Title: Glycine max 40S ribosomal protein S27 (GLYMA_16G046500) [C6SYW6]

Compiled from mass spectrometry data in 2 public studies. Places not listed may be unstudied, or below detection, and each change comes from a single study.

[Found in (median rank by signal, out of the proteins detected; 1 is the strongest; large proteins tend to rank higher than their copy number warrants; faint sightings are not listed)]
- root — rank 1100 of 5500 (1 study)
- tempeh (microbial community with Glycine max) — rank 560 of 1100 (1 study)
- miso (microbial community with Glycine max) — rank 630 of 1200 (1 study)